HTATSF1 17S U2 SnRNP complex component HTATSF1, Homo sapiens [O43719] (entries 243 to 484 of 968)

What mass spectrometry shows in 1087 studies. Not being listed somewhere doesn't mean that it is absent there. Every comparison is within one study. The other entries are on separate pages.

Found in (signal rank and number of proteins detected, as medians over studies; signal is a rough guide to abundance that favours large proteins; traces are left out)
* peripheral blood leukemia cells [no. 1600 of 5600 (3 studies, 1000 to 1800)]
* pancreatic cancer cell lines [no. 1300 of 3500 (1 study)]
* H4 cells [no. 1500 of 5100 (1 study)]
* SQ20B cells [no. 1200 of 3200 (1 study)]
* iPSC-derived cardiomyocytes [no. 1600 of 6000 (7 studies, 680 to 3400)]
* ARPE-19 cells [no. 1700 of 6600 (2 studies, 790 to 2700)]
* lentoid bodies [no. 2000 of 8700 (1 study)]
* fibroblasts [no. 1800 of 7000 (4 studies, 780 to 2600)]
* Hs 578T cells [no. 1600 of 5600 (2 studies, 1000 to 2200)]
* U251 cells [no. 1600 of 5400 (3 studies, 1300 to 2100)]
* mesenchymal stem cells [no. 1800 of 6900 (2 studies, 1600 to 2000)]
* neural stem cell spheroids [no. 1100 of 2600 (1 study)]
* pluripotent stem cell-derived neurons [no. 1400 of 4100 (1 study)]
* HPB-ALL cells [no. 1200 of 3200 (1 study)]
* CD8+ T cells [no. 1100 of 2600 (3 studies, 880 to 1600)]
* neuroblastoma cells [no. 1100 of 2700 (2 studies, 930 to 1300)]
* activated CD4+ T cells [no. 1300 of 3400 (1 study)]
* BE(2)-C cells [no. 1600 of 5400 (2 studies, 1500 to 1800)]
* pancreatic tumor [no. 2000 of 8200 (2 studies, 1800 to 2200)]
* JHOC-5 cells [no. 1800 of 6900 (2 studies, 1600 to 2000)]
* Huh7 cells (Homo sapiens with Severe acute respiratory syndrome coronavirus 2) [no. 1700 of 5900 (2 studies)]
* HPAF-II cells [no. 1500 of 4900 (1 study)]
* MDA-MB-435 cells [no. 990 of 2000 (1 study)]
* AML blasts [no. 1700 of 5800 (2 studies, 1400 to 1900)]
* cortical organoids [no. 1600 of 4900 (3 studies, 1600 to 1800)]
* AC16 cells [no. 1800 of 6500 (2 studies, 1500 to 2100)]
* MDA-MB-231-LM2 cells [no. 1700 of 5600 (1 study)]
* Ishikawa cells [no. 1600 of 5400 (2 studies, 980 to 2300)]
* iPSC-derived cardioids [no. 1500 of 4600 (1 study)]
* hematopoietic stem cells [no. 1300 of 3500 (1 study)]
* lung [no. 1900 of 7300 (4 studies, 1300 to 3900)]
* stem cell-derived islets [no. 1500 of 4700 (1 study)]
* NB4 cells [no. 1600 of 4900 (2 studies, 820 to 2300)]
* patient-derived glioblastoma cells [no. 1400 of 4100 (1 study)]
* pericytes (Homo sapiens with Severe acute respiratory syndrome coronavirus 2) [no. 1800 of 6500 (1 study)]
* U-87 MG cells [no. 2000 of 7900 (2 studies, 1600 to 2400)]
* AC16 cells (Homo sapiens with Severe acute respiratory syndrome coronavirus 2) [no. 1500 of 4400 (1 study)]
* breast tumor [no. 1500 of 4400 (4 studies, 1300 to 2100)]
* SeAx cells [no. 1300 of 3500 (1 study)]
* pericytes (Homo sapiens with Human immunodeficiency virus 1 with Severe acute respiratory syndrome coronavirus 2) [no. 1900 of 6500 (1 study)]
* Merkel cell carcinoma xenograft tumor (Homo sapiens with Mus musculus) [no. 2400 of 11000 (1 study)]
* H460 cells [no. 1600 of 4800 (2 studies, 1400 to 1700)]
* Capan-2 cells [no. 1600 of 4900 (1 study)]
* luminal progenitor cells [no. 1800 of 5800 (1 study)]
* SK-N-SH cells (Homo sapiens with Japanese encephalitis virus) [no. 1300 of 3200 (1 study)]
* AMO-1 cells [no. 1700 of 5300 (1 study)]
* MDA-MB-231 cells [no. 1600 of 4700 (35 studies, middle half 1200 to 2100)]
* choroid plexus organoids [no. 1800 of 6300 (1 study)]
* trophoblast stem cells [no. 1700 of 5200 (2 studies, 760 to 2600)]
* IGROV1 cells [no. 1700 of 5200 (1 study)]
* HFFF-TERT fibroblasts (Homo sapiens with human cytomegalovirus) [no. 1800 of 5800 (1 study)]
* umbilical cord blood [no. 1100 of 2200 (1 study)]
* SK-BR-3 cells [no. 1700 of 5600 (3 studies, 1600 to 1900)]
* THP-1 cells (Homo sapiens with Semliki Forest virus) [no. 1600 of 4900 (1 study)]
* iPSC-derived myoblasts [no. 1800 of 5700 (1 study)]
* HT-29 cells [no. 2000 of 7500 (5 studies, 530 to 3500)]
* SK-N-SH cells (Homo sapiens with West Nile virus) [no. 1300 of 3200 (1 study)]
* bladder cancer cell lines [no. 1600 of 4900 (1 study)]
* HSMM-C3 cells [no. 1500 of 4100 (1 study)]
* A431/CCKBR cells [no. 1400 of 3500 (1 study)]
* pericytes [no. 1900 of 6500 (1 study)]
* cerebral organoids [no. 1700 of 5400 (9 studies, middle half 1600 to 1900)]
* UM-UC-3 cells [no. 1500 of 4100 (2 studies, 1300 to 1800)]
* COR-L24 cells [no. 2200 of 8500 (1 study)]
* medulloblastoma [no. 2100 of 7700 (2 studies, 1600 to 2600)]
* CD34+ bone marrow cells [no. 1500 of 4100 (1 study)]
* WM239A cells [no. 2000 of 7200 (1 study)]
* NCI-H660 cells [no. 2300 of 9500 (1 study)]
* Patu-T cells [no. 1300 of 2800 (1 study)]
* SK-N-SH cells [no. 1400 of 3300 (1 study)]
* cervical squamous cell carcinoma cells [no. 1900 of 6300 (1 study)]
* Ramos cells [no. 1800 of 5500 (4 studies, 1400 to 2800)]
* VL-17A cells [no. 1900 of 6100 (1 study)]
* cortical plate [no. 1200 of 2600 (1 study)]
* OKF6/TERT1 cells [no. 1500 of 4100 (1 study)]
* OMM2.3 cells [no. 1400 of 3300 (1 study)]
* CaOV3 cells [no. 1700 of 5000 (1 study)]
* OCI cells [no. 1300 of 2900 (1 study)]
* skeletal muscle fibers [no. 1200 of 2400 (1 study)]
* THP-1 macrophages (Homo sapiens with Vaccinia virus) [no. 2000 of 7200 (1 study)]
* HL-60 cells [no. 1800 of 5500 (4 studies, 930 to 2300)]
* cultured breast cell line [no. 2000 of 6900 (1 study)]
* PC-3 cells [no. 1900 of 6000 (8 studies, middle half 1500 to 2100)]
* PEER cells [no. 1400 of 3400 (1 study)]
* MOLM-13 cells [no. 1900 of 5800 (3 studies, 1000 to 2600)]
* LN-18 cells [no. 1200 of 2300 (1 study)]
* C-28/I2 cells [no. 1500 of 3800 (1 study)]
* anterior lens capsule [no. 1800 of 5500 (1 study)]
* 92-1 cells [no. 1300 of 2900 (1 study)]
* bone marrow [no. 1500 of 3800 (2 studies, 1100 to 1900)]
* giant cell tumor of bone cells [no. 2100 of 7000 (1 study)]
* THP-1 macrophages [no. 1800 of 5500 (7 studies, 1300 to 3600)]
* OPM-2 cells [no. 2200 of 8100 (1 study)]
* HMy2.C1R cells [no. 2200 of 7700 (1 study)]
* SCC61 cells [no. 1400 of 3300 (1 study)]
* OVCAR-8 cells [no. 2000 of 6300 (2 studies, 1100 to 2800)]
* metastatic pancreatic ductal adenocarcinoma tumor [no. 2100 of 7000 (1 study)]
* EBC-1 cells [no. 1700 of 5000 (2 studies, 1300 to 2200)]
* HT-1080 cells [no. 2200 of 8200 (3 studies, 1000 to 2700)]
* ovarian tumor [no. 2100 of 7300 (3 studies, 2100 to 2500)]
* low-density neutrophils [no. 1400 of 3200 (1 study)]
* pluripotent stem cells [no. 1900 of 5600 (1 study)]
* astrocytes [no. 1600 of 4000 (2 studies, 1500 to 1600)]
* 451Lu cells [no. 1600 of 4000 (1 study)]
* spleen [no. 1400 of 3200 (1 study)]
* liver spheroids [no. 1900 of 5900 (1 study)]
* LP-1 cells [no. 2300 of 8100 (1 study)]
* T24 cells [no. 2200 of 7700 (2 studies, 880 to 3600)]
* A2780 cells [no. 2200 of 7300 (3 studies, 1500 to 2500)]
* induced regulatory T cells [no. 1500 of 3500 (1 study)]
* midbrain organoids [no. 1700 of 4400 (2 studies, 1600 to 1800)]
* Caki-1 cells [no. 1500 of 3400 (1 study)]
* cerebellum [no. 1600 of 3700 (2 studies, 1100 to 2100)]
* MD55A3 cells [no. 2300 of 7700 (1 study)]
* ventricular zone [no. 1300 of 2600 (1 study)]
* A549 cells (Homo sapiens with Influenza B virus) [no. 1900 of 5300 (1 study)]
* PC-3 and PC-3M cells [no. 1300 of 2600 (1 study)]
* epidermal keratinocytes [no. 1500 of 3400 (2 studies, 1200 to 1800)]
* bone marrow mesenchymal stem cells [no. 2200 of 7100 (1 study)]
* cultured adipocytes [no. 2000 of 6000 (1 study)]
* nasal epithelium ALI culture [no. 1700 of 4300 (1 study)]
* HBLAK cells [no. 1300 of 2400 (1 study)]
* Caki-2 cells [no. 1500 of 3300 (1 study)]
* SCC-25 cells [no. 1500 of 3300 (1 study)]
* 1321N1 cells [no. 2700 of 11000 (1 study)]
* A673 cells [no. 2000 of 5900 (2 studies, 1700 to 2300)]
* MCF7-TR cells [no. 1500 of 3100 (1 study)]
* DU145 cells [no. 2100 of 6200 (2 studies, 2000 to 2100)]
* pancreatic stroma [no. 1900 of 5300 (1 study)]
* HBEC3-KT cells [no. 1800 of 4600 (1 study)]
* SK-MEL-239 cells [no. 1800 of 4700 (1 study)]
* glioblastoma stem cells [no. 1400 of 2900 (2 studies, 1200 to 1600)]
* MelJuSo cells [no. 2200 of 6700 (1 study)]
* PNT1A cells [no. 1900 of 5300 (1 study)]
* thyroid [no. 1200 of 1900 (1 study)]
* induced hepatocytes [no. 2000 of 5900 (1 study)]
* pancreatic duct-like organoids [no. 1900 of 5200 (2 studies, 1700 to 2100)]
* HCC1937 cells [no. 1700 of 4100 (1 study)]
* skin tumor [no. 2200 of 6500 (1 study)]
* iPSC-derived neurons [no. 2200 of 6800 (6 studies, 840 to 3900)]
* SW48 cells [no. 1600 of 3400 (1 study)]
* iPSC-derived microglia [no. 2200 of 6500 (3 studies, 690 to 2900)]
* THP-1 cells [no. 1900 of 4800 (17 studies, middle half 1100 to 2200)]
* craniopharyngioma [no. 2000 of 5300 (1 study)]
* NCI-H292 cells [no. 2100 of 6000 (1 study)]
* imBMEP-A cells [no. 1600 of 3500 (1 study)]
* WPMY-1 cells [no. 1500 of 3100 (1 study)]
* nasal epithelium ALI culture (Homo sapiens with Severe acute respiratory syndrome coronavirus 2) [no. 1800 of 4300 (1 study)]
* HFF-1 cells (Homo sapiens with Human betaherpesvirus 5) [no. 1900 of 5100 (1 study)]
* 22Rv1 cells [no. 2000 of 5200 (7 studies, 1100 to 4200)]
* BT-474 cells [no. 2100 of 5800 (4 studies, 1300 to 3700)]
* U2OS cells [no. 2200 of 6400 (15 studies, middle half 1800 to 3100)]
* liver metastasis [no. 2300 of 7000 (1 study)]
* NBL-S cells [no. 1700 of 3900 (1 study)]
* intermediate monocytes [no. 1800 of 4100 (1 study)]
* SK-N-BE(2)-C cells [no. 1900 of 4700 (1 study)]
* iPS cells [no. 1600 of 3400 (5 studies, 920 to 2600)]
* coronary artery smooth muscle cells [no. 1700 of 4000 (1 study)]
* DLD-1 cells [no. 1800 of 4200 (8 studies, middle half 1500 to 2000)]
* JeKo-1 cells [no. 2000 of 5500 (1 study)]
* urothelial tumoroids [no. 1700 of 3800 (1 study)]
* ERα-CALUX cells [no. 1900 of 4700 (1 study)]
* SU.86.86 cells [no. 2500 of 7900 (1 study)]
* MKL-1 cells (Homo sapiens with Merkel cell polyomavirus) [no. 1700 of 3900 (1 study)]
* epidermis [no. 1400 of 2400 (2 studies, 1200 to 1500)]
* hTERT RPE-1 cells [no. 2500 of 7800 (2 studies, 1800 to 3100)]
* valve interstitial cells [no. 2400 of 7600 (1 study)]
* MV4-11 cells [no. 2200 of 6300 (6 studies, 1100 to 3200)]
* brainstem organoids [no. 1500 of 3000 (1 study)]
* MCF10A cells [no. 2300 of 6800 (6 studies, 1900 to 3500)]
* 1411H cells [no. 1300 of 2100 (1 study)]
* pleura [no. 2100 of 5500 (1 study)]
* NCI-H23 cells [no. 2200 of 6100 (2 studies, 1600 to 2800)]
* EA.hy926 cells [no. 2500 of 7900 (2 studies)]
* Caco-2 cells (Homo sapiens with Severe acute respiratory syndrome coronavirus 2) [no. 2000 of 5100 (4 studies, 870 to 2600)]
* UPMD2 cells [no. 1600 of 3200 (1 study)]
* A375 cells [no. 2200 of 6000 (12 studies, middle half 1600 to 2400)]
* Purkinje cells [no. 1700 of 3400 (1 study)]
* Expi293F cells [no. 1700 of 3400 (1 study)]
* OCI-AML3 cells [no. 1900 of 4300 (3 studies, 1200 to 2300)]
* femoral artery [no. 1700 of 3600 (1 study)]
* BLM cells [no. 2500 of 7700 (1 study)]
* podocytes [no. 1500 of 2700 (2 studies)]
* esophagus [no. 1800 of 3800 (2 studies, 970 to 2600)]
* osteoblasts [no. 2400 of 7100 (1 study)]
* low-grade serous ovarian carcinoma cell lines [no. 2100 of 5500 (1 study)]
* LNCaP cells [no. 2200 of 6000 (7 studies, 1100 to 3200)]
* pancreatic islets [no. 2000 of 4700 (3 studies, 1100 to 2000)]
* medulloblastoma tumor [no. 2700 of 8300 (1 study)]
* MEG-01 cells [no. 2500 of 7300 (2 studies, 2400 to 2500)]
* colorectal adenoma [no. 2100 of 5200 (2 studies, 1800 to 2400)]
* skin-derived mast cells [no. 1900 of 4100 (1 study)]
* SW1463 cells [no. 2700 of 8600 (1 study)]
* ES-2 cells [no. 2000 of 4800 (1 study)]
* MO3.13 cells [no. 1300 of 2000 (1 study)]
* thyroid gland [no. 1900 of 4100 (2 studies)]
* NCI-H2030 cells [no. 2200 of 5600 (2 studies, 2000 to 2400)]
* RPE1 cells [no. 2100 of 5100 (2 studies, 1800 to 2400)]
* DKFZ-BT40 cells [no. 2200 of 5600 (1 study)]
* HUVEC-CS cells [no. 2300 of 5900 (1 study)]
* nasal mucosa [no. 1900 of 4000 (1 study)]
* ACH-3P cells [no. 1500 of 2600 (1 study)]
* HepG2 cells [no. 2300 of 5800 (21 studies, middle half 2100 to 3100)]
* LX-2 cells [no. 2600 of 7300 (2 studies, 1900 to 3300)]
* breast cell lines [no. 1500 of 2300 (1 study)]
* prefrontal cortex [no. 2800 of 8500 (1 study)]
* SK-MEL-147 cells [no. 2700 of 8000 (1 study)]
* aortic smooth muscle cells [no. 2200 of 5300 (1 study)]
* kidney cortex [no. 2400 of 6200 (1 study)]
* exocrine pancreas parenchyma [no. 2300 of 5900 (1 study)]
* dermal microvascular endothelial cells [no. 2500 of 6700 (2 studies, 830 to 4100)]
* oral squamous cell carcinoma [no. 2000 of 4600 (1 study)]
* cancer cell lines [no. 2500 of 6900 (2 studies, 2500 to 2600)]
* NT2-D1 cells [no. 2100 of 4800 (1 study)]
* CD3+ T cells [no. 1700 of 3100 (1 study)]
* paraganglioma [no. 1800 of 3500 (1 study)]
* NT2 cells [no. 2400 of 6100 (2 studies, 1400 to 3400)]
* monocytes [no. 1800 of 3400 (2 studies, 1600 to 2000)]
* monocyte-derived mature dendritic cells [no. 1900 of 3900 (1 study)]
* JSQ-3 cells [no. 1800 of 3300 (1 study)]
* SaOS-2 cells [no. 2300 of 5400 (2 studies, 2000 to 2500)]
* DKFZ-BT66 cells [no. 2300 of 5700 (1 study)]
* HFF-1 cells [no. 2700 of 7200 (2 studies, 1700 to 3600)]
* regulatory T cells [no. 1700 of 3100 (1 study)]
* conventional CD4+ T cells [no. 1700 of 3000 (1 study)]
* prostate cancer organoids [no. 2600 of 7100 (1 study)]
* articular chondrocytes [no. 2700 of 7200 (1 study)]
* right atrium [no. 2300 of 5200 (2 studies, 1700 to 2800)]
* kidney tubulointerstitium [no. 2600 of 6800 (1 study)]
* granulosa cells [no. 2300 of 5200 (2 studies, 2100 to 2500)]
* TT cells [no. 2900 of 8100 (1 study)]
* Caco-2 cells [no. 2300 of 5200 (5 studies, 1600 to 3300)]
* pheochromocytoma cells [no. 1900 of 3600 (1 study)]
* LS1034 cells [no. 2800 of 7900 (1 study)]
* NLF cells [no. 1900 of 3600 (1 study)]
* myocardium [no. 2500 of 6000 (1 study)]
* iPSC-derived midbrain progenitor cells [no. 2600 of 6700 (1 study)]
* pancreatic tumor epithelium [no. 1800 of 3200 (1 study)]
* SUM159PT cells [no. 2400 of 5600 (5 studies, 560 to 3200)]
* kidney organoids [no. 2000 of 3800 (2 studies, 1800 to 2200)]
* HEL cells [no. 2400 of 5500 (1 study)]
* urothelial tumor cells [no. 2000 of 3700 (1 study)]